## Itga5 Integrin alpha-5 in Mus musculus [P11688] (entries 1 to 159 of 319)

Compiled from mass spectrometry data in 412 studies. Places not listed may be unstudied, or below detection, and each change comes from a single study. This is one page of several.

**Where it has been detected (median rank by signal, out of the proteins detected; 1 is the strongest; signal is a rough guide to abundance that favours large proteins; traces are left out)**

pericytes — no. 120 of 5000 (1 study)
intestinal smooth muscle — no. 120 of 960 (1 study)
pulmonary artery smooth muscle cells — no. 260 of 2200 (1 study)
skin fibroblasts — no. 460 of 5400 (1 study)
thoracic aorta — no. 640 of 7900 (1 study)
bEnd.3 cells — no. 550 of 5300 (2 studies, 450 to 660)
lung fibroblasts — no. 670 of 7100 (1 study)
superior mesenteric artery — no. 400 of 2400 (1 study)
tenocytes — no. 680 of 6200 (1 study)
cardiac outflow tract — no. 710 of 6200 (1 study)
granulosa cells — no. 530 of 3200 (1 study)
orthotopic ovarian tumor — no. 300 of 930 (1 study)
podocytes — no. 900 of 7400 (1 study)
hepatocytes — no. 850 of 6600 (3 studies, 540 to 1800)
nucleus pulposus — no. 720 of 4300 (1 study)
stomach — no. 990 of 7700 (3 studies, 720 to 1200)
liver endothelial cells — no. 720 of 4100 (1 study)
embryonic fibroblasts — no. 870 of 5900 (24 studies, middle half 630 to 1300)
NCU10K cells — no. 690 of 3600 (1 study)
MPC3 cells — no. 640 of 2500 (1 study)
lymph node fibroblastic reticular cells — no. 670 of 2800 (1 study)
CLU177 cells — no. 820 of 4100 (1 study)
colon — no. 760 of 3300 (12 studies, middle half 590 to 1000)
aortic root — no. 680 of 2400 (1 study)
hepatoma cells — no. 1300 of 8600 (1 study)
small mesenteric artery — no. 460 of 1100 (1 study)
colon (Mus musculus with Citrobacter rodentium) — no. 960 of 4700 (1 study)
jejunum — no. 1000 of 5400 (3 studies, 750 to 1200)
fibroblasts — no. 1100 of 6400 (2 studies, 230 to 2000)
kidney glomerulus — no. 1400 of 8800 (1 study)
large intestine — no. 1200 of 7300 (1 study)
anterior presomitic mesoderm — no. 1300 of 7500 (1 study)
primary myoblasts — no. 960 of 4100 (1 study)
cecal submucosal edema — no. 690 of 2100 (1 study)
cortical astrocytes — no. 1200 of 6500 (1 study)
TtT/GF cells — no. 690 of 2000 (1 study)
aorta — no. 930 of 3600 (5 studies, 480 to 1500)
ML-1 cells — no. 1300 of 7000 (1 study)
calvarial osteoblasts — no. 1100 of 4800 (1 study)
spinal cord stem cell cultures — no. 1400 of 7700 (1 study)
liver sinusoidal endothelial cells — no. 1300 of 6500 (1 study)
cecum — no. 1000 of 4200 (1 study)
intestine — no. 1400 of 7600 (3 studies, 930 to 1400)
J774A.1 cells — no. 1300 of 5900 (1 study)
NIH-3T3 cells — no. 1100 of 4900 (7 studies, 540 to 2100)
posterior presomitic mesoderm — no. 1400 of 7400 (1 study)
C2C12 myotubes — no. 1100 of 3700 (4 studies, 650 to 1300)
C2C12 cells — no. 1400 of 6100 (2 studies, 1100 to 1600)
colon epithelium (Mus musculus with Citrobacter rodentium) — no. 1400 of 6300 (1 study)
MEF cells — no. 1300 of 5100 (1 study)
preosteoclasts — no. 1400 of 5600 (1 study)
B16 cells — no. 1400 of 5600 (1 study)
LLC cells — no. 1400 of 5500 (1 study)
Hoxb8 progenitor cells — no. 1300 of 4800 (1 study)
back skin dermis — no. 820 of 1900 (1 study)
ear dermis — no. 840 of 2000 (1 study)
bone marrow-derived macrophages — no. 1100 of 3600 (13 studies, middle half 1100 to 1500)
cultured microglia — no. 1600 of 7000 (1 study)
somites — no. 1700 of 7500 (1 study)
middle cerebral artery — no. 640 of 1100 (1 study)
3T3-L1 adipocytes — no. 1100 of 3000 (1 study)
macrophages — no. 1500 of 5500 (2 studies, 600 to 2400)
Y1 cells — no. 1200 of 3400 (1 study)
gonadal white adipocytes — no. 1800 of 7600 (1 study)
spinal cord macrophages — no. 1900 of 8400 (1 study)
lung tumor — no. 1600 of 5500 (1 study)
cardiomyocytes — no. 1600 of 5800 (2 studies, 1100 to 2100)
cardiac endothelial cells — no. 1000 of 2100 (1 study)
Pfa1 embryonic fibroblasts — no. 1200 of 2800 (1 study)
tendon — no. 1200 of 3000 (2 studies, 1000 to 1400)
cerebral microvessels — no. 1100 of 2300 (1 study)
aortic arch — no. 1000 of 1900 (2 studies, 830 to 1200)
forepaw — no. 1400 of 3500 (1 study)
primary hepatocytes — no. 1600 of 4900 (2 studies, 890 to 2400)
glomerular endothelial cells — no. 1500 of 4000 (1 study)
glomerulus — no. 1900 of 6200 (4 studies, 1300 to 2000)
visceral adipose tissue — no. 1900 of 6400 (2 studies, 1500 to 2300)
small intestine — no. 1900 of 6000 (2 studies, 1700 to 2000)
glomeruli — no. 2400 of 9700 (1 study)
bone marrow-derived dendritic cells (Mus musculus with Murine coronavirus) — no. 1300 of 2600 (1 study)
spinal cord neural stem cells — no. 1800 of 5400 (1 study)
heart left ventricle — no. 1700 of 4600 (4 studies, 1300 to 2800)
circle of Willis — no. 1600 of 4000 (1 study)
alveolar macrophages — no. 1600 of 4000 (1 study)
lung — no. 2100 of 6300 (15 studies, middle half 1700 to 2400)
CT26 cells — no. 1200 of 2100 (1 study)
distal colon — no. 2100 of 6000 (1 study)
ovary — no. 2200 of 6900 (2 studies, 1200 to 3200)
liver-recruited macrophages — no. 1800 of 4600 (1 study)
subcutaneous adipose tissue — no. 2500 of 8700 (1 study)
MutuDC cells — no. 2200 of 6400 (1 study)
Hoxb8-derived macrophages — no. 2000 of 5100 (2 studies, 1400 to 2500)
skin — no. 2100 of 5500 (2 studies, 1300 to 2800)
ileum — no. 1700 of 3800 (2 studies, 710 to 2700)
mast cells — no. 2300 of 6600 (1 study)
immortalized macrophages — no. 2000 of 4900 (1 study)
RAW264.7 cells — no. 1700 of 3800 (2 studies, 380 to 3100)
B16-F10 cells — no. 2400 of 7400 (1 study)
paw skin — no. 2400 of 6900 (2 studies, 2300 to 2400)
immortalized bone marrow-derived macrophages — no. 1900 of 4300 (4 studies, 1400 to 3300)
epididymal white adipose tissue — no. 2300 of 6700 (2 studies, 2000 to 2700)
bone marrow-derived macrophages (Mus musculus with Mycobacterium avium) — no. 1300 of 2100 (1 study)
blastocyst — no. 2100 of 5200 (2 studies, 1900 to 2200)
bone marrow monocytes — no. 1900 of 4100 (1 study)
mammary xenograft tumor (Homo sapiens with Mus musculus) — no. 2600 of 8100 (1 study)
renal proximal tubule cells — no. 1300 of 2000 (1 study)
proximal colon — no. 2300 of 5900 (1 study)
bone marrow-derived dendritic cells — no. 1500 of 2600 (1 study)
subcutaneous white adipose tissue — no. 2400 of 6100 (3 studies, 2100 to 2800)
embryo — no. 2300 of 5700 (1 study)
liver — no. 2300 of 5300 (65 studies, middle half 1700 to 2500)
E0771 cells — no. 2400 of 6000 (1 study)
prostate — no. 1700 of 3100 (2 studies, 1600 to 1900)
back skin — no. 1900 of 3600 (1 study)
embryo head — no. 2700 of 7400 (1 study)
skeletal muscle — no. 2200 of 4600 (5 studies, 1300 to 3700)
IMG microglial cells — no. 2800 of 7700 (2 studies, 2700 to 3000)
heart infarct border zone — no. 1800 of 2900 (1 study)
right atrium — no. 2400 of 5500 (2 studies, 2300 to 2600)
cancer-associated fibroblasts — no. 2500 of 5500 (1 study)
left atrium — no. 2400 of 5300 (2 studies, 2300 to 2600)
KP-1 cells — no. 2000 of 3600 (1 study)
diaphragm — no. 2700 of 6100 (1 study)
colon epithelial cells — no. 2600 of 5800 (4 studies, 1900 to 2900)
N9 microglia — no. 2700 of 6300 (1 study)
spleen — no. 3100 of 8100 (7 studies, 1800 to 4500)
KPK cells — no. 2100 of 3700 (1 study)
heart — no. 2400 of 4700 (18 studies, middle half 1600 to 2700)
gonadal adipose tissue — no. 2800 of 6400 (1 study)
head — no. 2700 of 5800 (1 study)
BV-2 cells — no. 2800 of 6200 (3 studies, 990 to 3500)
pluripotent stem cells — no. 3000 of 7000 (1 study)
CD8+ T cells — no. 3200 of 7700 (4 studies, 2100 to 5300)
embryonic stem cells — no. 2700 of 5300 (20 studies, middle half 2100 to 3200)
Pfa1 cells — no. 2400 of 4100 (1 study)
muscle-tendon junction — no. 2200 of 3400 (1 study)
left ventricle — no. 2700 of 4900 (4 studies, 2500 to 3300)
sciatic nerve — no. 3200 of 6700 (4 studies, 2400 to 3600)
small cell lung cancer cells — no. 2900 of 5700 (1 study)
brain endothelial cells — no. 2700 of 4900 (4 studies, 1900 to 3100)
soleus muscle — no. 2600 of 4500 (4 studies, 1600 to 2800)
osteoclasts — no. 2300 of 3400 (1 study)
right ventricle — no. 2800 of 4900 (3 studies, 2600 to 2900)
Ba/F3 cells — no. 2900 of 5300 (2 studies, 2800 to 3000)
NSC-34 cells — no. 3200 of 6300 (1 study)
mIMCD-3 cells — no. 2900 of 5100 (2 studies, 2300 to 3500)
kidney — no. 3300 of 6700 (9 studies, middle half 3200 to 4100)
cortical cultures (Mus musculus with Human alphaherpesvirus 1) — no. 2600 of 4100 (1 study)
lung adenocarcinoma cells — no. 3100 of 5500 (1 study)
LM3 cells — no. 3300 of 5800 (1 study)
hippocampal neurons — no. 3700 of 7300 (2 studies, 3500 to 3900)
brown adipose tissue — no. 3200 of 5300 (4 studies, 2700 to 3800)
cortical cultures — no. 2800 of 4200 (1 study)
neuroblastoma tumor — no. 4000 of 8200 (2 studies, 3100 to 4900)
femur — no. 3500 of 6200 (1 study)
bone marrow inflammatory monocytes — no. 3600 of 6700 (1 study)
bone marrow — no. 3900 of 7600 (2 studies, 3000 to 4800)
forebrain — no. 4000 of 7600 (1 study)
forearm bone — no. 3700 of 6400 (1 study)